**Exostosin-2 (EXT2), Homo sapiens (entries 1 to 161 of 322)**

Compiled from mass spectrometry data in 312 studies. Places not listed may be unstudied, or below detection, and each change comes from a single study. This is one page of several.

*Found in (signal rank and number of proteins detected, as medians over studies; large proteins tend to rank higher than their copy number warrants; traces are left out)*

* blood plasma	#630 of 960 (2 studies, 630 to 640)
* cerebrospinal fluid	#710 of 1100 (2 studies, 620 to 800)
* amniotic fluid	#880 of 1700 (2 studies, 840 to 920)
* N/TERT-1 keratinocytes	#1800 of 6900 (1 study)
* A673 cells	#1800 of 6300 (1 study)
* bone marrow mesenchymal stem cells	#1700 of 4000 (1 study)
* articular chondrocytes	#2400 of 7200 (1 study)
* fibroblasts (Homo sapiens with Human betaherpesvirus 5)	#2400 of 6900 (1 study)
* D283 Med cells	#2900 of 9600 (1 study)
* proximal tubular epithelial cells	#2400 of 6400 (1 study)
* colon organoids	#2700 of 7500 (1 study)
* astrocytes	#2300 of 5600 (1 study)
* ARPE-19 cells	#2900 of 8300 (1 study)
* skeletal muscle fibers	#1800 of 3200 (1 study)
* MRC-5 cells	#2500 of 5900 (1 study)
* MRC-5 cells (Homo sapiens with Simian adenovirus Y25 with Severe acute respiratory syndrome coronavirus 2)	#2500 of 5900 (1 study)
* astrocytes (Homo sapiens with Severe acute respiratory syndrome coronavirus 2)	#2500 of 5600 (1 study)
* astrocytes (Homo sapiens with Human immunodeficiency virus 1 with Severe acute respiratory syndrome coronavirus 2)	#2500 of 5600 (1 study)
* valve interstitial cells	#2900 of 7600 (1 study)
* HFFF-TERT fibroblasts (Homo sapiens with human cytomegalovirus)	#2900 of 7300 (1 study)
* glioma stem cells	#2800 of 7000 (3 studies, 2100 to 3000)
* HBEC3-KT cells	#2300 of 4600 (1 study)
* H4 cells	#2400 of 5100 (1 study)
* iPSC-derived endothelial cells	#2800 of 6700 (1 study)
* tumor pericytes	#2600 of 5600 (1 study)
* soleus muscle	#2600 of 5800 (1 study)
* 1BR3-hTERT cells	#3000 of 7400 (1 study)
* HFFF2 cells (Homo sapiens with Human betaherpesvirus 5)	#2900 of 6800 (1 study)
* TIG-3 cells	#2900 of 6700 (1 study)
* HT-1080 cells	#3300 of 8500 (2 studies, 3100 to 3500)
* iPSC-derived neural cells	#3300 of 8300 (1 study)
* transplanted colon organoids	#3000 of 6700 (1 study)
* dermal fibroblasts	#2800 of 5800 (4 studies, 2100 to 3800)
* HFFF2 cells	#3000 of 6700 (1 study)
* MEG-01 cells	#3100 of 7300 (2 studies, 2400 to 3800)
* embryonic stem cells	#3300 of 8100 (4 studies, 2800 to 4900)
* SK-MEL-28 cells	#3800 of 11000 (1 study)
* cancer-associated fibroblasts	#3000 of 6400 (1 study)
* bone marrow stromal stem cells	#2300 of 3700 (1 study)
* HCT-15 cells	#2800 of 5400 (1 study)
* glioblastoma cells	#3500 of 8700 (2 studies, 2100 to 4900)
* fibroblasts	#3300 of 7300 (3 studies, 3200 to 3800)
* HFFF-TERT fibroblasts (Homo sapiens with Human betaherpesvirus 5)	#3200 of 7000 (2 studies, 1900 to 4600)
* U251 cells	#2900 of 5400 (1 study)
* NCI-H1568 cells	#3400 of 7200 (1 study)
* DKFZ-BT66 cells	#3000 of 5700 (1 study)
* HEK293A cells	#2700 of 4400 (1 study)
* HAP1 cells	#3500 of 7200 (5 studies, 2200 to 6000)
* SU.86.86 cells	#3600 of 7900 (1 study)
* prostate cancer cells	#3800 of 8400 (2 studies, 3600 to 4000)
* hESC-derived organoids	#3500 of 7200 (1 study)
* KYSE-270 cells	#3800 of 8300 (1 study)
* trophectoderm-like cells	#3900 of 8600 (1 study)
* keratinocytes	#2800 of 4400 (2 studies, 2300 to 3200)
* cholangiocytes	#3600 of 7500 (1 study)
* coronary artery smooth muscle cells	#2700 of 4000 (1 study)
* iPSC-derived neurons	#3800 of 8200 (2 studies, 2700 to 4900)
* embryoid bodies	#3600 of 7200 (1 study)
* PEO1 cells	#3300 of 6300 (1 study)
* iPSC-derived astrocytes	#3500 of 6800 (4 studies, 1300 to 4700)
* hTERT RPE-1 cells	#3700 of 7800 (2 studies, 2900 to 4600)
* JJN-3 cells	#3900 of 8400 (1 study)
* induced pluripotent stem cells	#3800 of 7800 (11 studies, middle half 3200 to 4200)
* induced hepatocytes	#3300 of 5900 (1 study)
* carotid atherosclerotic plaque	#2900 of 4400 (1 study)
* kidney tubular epithelial cells	#4200 of 9200 (1 study)
* skin fibroblasts	#3800 of 7300 (2 studies, 3700 to 3900)
* pluripotent stem cells	#3300 of 5600 (1 study)
* U2OS cells	#3600 of 6700 (9 studies, middle half 2900 to 4500)
* MDA-MB-231 cells	#3700 of 7100 (8 studies, middle half 3300 to 4500)
* midbrain organoids	#3500 of 6300 (1 study)
* iPSC-derived cardiomyocytes	#4700 of 11000 (1 study)
* TT cells	#4000 of 8100 (1 study)
* cancer cell lines	#3700 of 6600 (1 study)
* foreskin fibroblasts	#3800 of 7200 (1 study)
* fibroblasts (Homo sapiens with Murine respirovirus)	#3900 of 7300 (1 study)
* 22Rv1 cells	#3900 of 7300 (1 study)
* Hs 578T cells	#3500 of 5800 (1 study)
* choroid plexus organoids	#3600 of 6300 (1 study)
* brain microvascular endothelial cells	#3600 of 6300 (2 studies, 3400 to 3900)
* DAOY cells	#3800 of 7000 (1 study)
* SCaBER cells	#3400 of 5400 (1 study)
* DKFZ-BT40 cells	#3500 of 5600 (1 study)
* RKO cells	#3900 of 7300 (3 studies, 2200 to 4700)
* K562 cells	#4200 of 8200 (2 studies, 3000 to 5300)
* HLE-B3 cells	#3200 of 4600 (1 study)
* HMC3 cells	#4200 of 8100 (2 studies, 4100 to 4300)
* KM12C cells	#3800 of 6800 (1 study)
* Caco-2 cells	#3900 of 7100 (2 studies, 3400 to 4400)
* kidney endothelial cells	#4300 of 8500 (1 study)
* HCT116 cells	#3900 of 7200 (11 studies, middle half 3400 to 4200)
* WM239A cells	#3900 of 7200 (1 study)
* A375 cells	#4200 of 8000 (3 studies, 4000 to 4300)
* cultured adipocytes	#3600 of 6000 (1 study)
* colon goblet cells	#3900 of 6800 (1 study)
* KM12SM cells	#3800 of 6700 (1 study)
* BLM cells	#4200 of 7700 (1 study)
* Ewing sarcoma cells	#4100 of 7300 (1 study)
* lung endothelial cells	#4400 of 8500 (1 study)
* LS1034 cells	#4200 of 7900 (1 study)
* brain endothelial cells	#4400 of 8500 (1 study)
* HepG2 cells	#4300 of 8200 (7 studies, 800 to 5400)
* liver endothelial cells	#4400 of 8400 (1 study)
* HT-29 cells	#4400 of 8300 (4 studies, 2900 to 6100)
* germinal vesicle oocytes	#3700 of 6000 (1 study)
* pericytes	#3900 of 6500 (1 study)
* HFF-1 cells (Homo sapiens with Human betaherpesvirus 5)	#3400 of 5100 (1 study)
* GAMG cells	#4000 of 7000 (2 studies, 3500 to 4600)
* Huh7 cells	#4500 of 8700 (4 studies, 4300 to 6200)
* HFFF-TERT fibroblasts (Homo sapiens with Vaccinia virus)	#4100 of 6900 (2 studies, 3800 to 4300)
* mesenchymal stem cells	#3900 of 6300 (1 study)
* A549 cells	#4200 of 7300 (11 studies, middle half 3700 to 5200)
* Mast97 cells	#4600 of 8700 (1 study)
* A431 cells	#4400 of 8000 (2 studies, 3900 to 4900)
* MEL202 R625G-DEG cells	#4400 of 7900 (1 study)
* 1321N1 cells	#5200 of 11000 (1 study)
* 293T cells	#4300 of 7600 (1 study)
* SH-SY5Y cells	#4600 of 8600 (6 studies, 1900 to 5300)
* lung	#4900 of 9800 (2 studies, 4000 to 5900)
* MDA-MB-468 cells	#5200 of 11000 (1 study)
* blood outgrowth endothelial cells	#4600 of 8300 (1 study)
* NCI-H929 cells	#4600 of 8500 (1 study)
* 293T cells (Homo sapiens with Severe acute respiratory syndrome coronavirus 2)	#4400 of 7600 (1 study)
* GP2d cells	#4000 of 6200 (1 study)
* lentoid bodies	#4700 of 8700 (1 study)
* MAST109 cells	#4700 of 8700 (1 study)
* endothelial colony forming cells	#4600 of 8300 (1 study)
* OV231 cells	#4300 of 7200 (1 study)
* KCNR cells	#4800 of 8700 (1 study)
* cardiac endothelial cells	#4700 of 8400 (1 study)
* IMR-90 cells	#4400 of 7500 (1 study)
* K029A cells	#4100 of 6300 (1 study)
* pericytes (Homo sapiens with Severe acute respiratory syndrome coronavirus 2)	#4100 of 6500 (1 study)
* pericytes (Homo sapiens with Human immunodeficiency virus 1 with Severe acute respiratory syndrome coronavirus 2)	#4100 of 6500 (1 study)
* SW480 cells	#4600 of 7900 (5 studies, 3200 to 5700)
* DU145 cells	#4000 of 6000 (1 study)
* NB1 cells	#4700 of 8300 (2 studies, 4300 to 5100)
* HUVEC	#4500 of 7500 (4 studies, 2200 to 5300)
* COR-L24 cells	#4800 of 8500 (1 study)
* Huh7 cells (Homo sapiens with Severe acute respiratory syndrome coronavirus 2)	#4500 of 7600 (1 study)
* RCC4 cells	#4200 of 6300 (1 study)
* SW620 cells	#4400 of 7000 (2 studies, 3900 to 4800)
* retinal pigment epithelium	#4400 of 7100 (1 study)
* Caco-2 cells (Homo sapiens with Severe acute respiratory syndrome coronavirus 2)	#4500 of 7400 (1 study)
* HEK293T cells	#4200 of 6400 (6 studies, 3200 to 5300)
* pancreatic tumor	#4800 of 8200 (2 studies, 4500 to 5100)
* aortic endothelial cells	#4900 of 8600 (1 study)
* A549 cells (Homo sapiens with Influenza A virus)	#4900 of 8600 (1 study)
* Calu-3 cells	#4600 of 7400 (2 studies, 4000 to 5100)
* iPSC-derived astrocytes (Homo sapiens with JC polyomavirus)	#4600 of 7600 (1 study)
* HEK293 cells	#5000 of 8700 (9 studies, middle half 3800 to 5700)
* cerebral organoids	#4400 of 6900 (2 studies, 3400 to 5400)
* THP-1 macrophages	#4500 of 7100 (1 study)
* RD cells	#4700 of 7700 (2 studies, 3400 to 6100)
* jejunal enteroids	#4400 of 6700 (1 study)
* SaOS-2 cells	#4500 of 7000 (1 study)
* OVCAR-3 cells	#5000 of 8700 (2 studies, 3900 to 6200)
* hepatic stellate cells	#4400 of 6400 (1 study)
* patient-derived tumoroids	#4400 of 6600 (1 study)
* cervical squamous cell carcinoma cells	#4400 of 6300 (1 study)
* U-87 MG cells	#4900 of 7900 (2 studies, 4600 to 5200)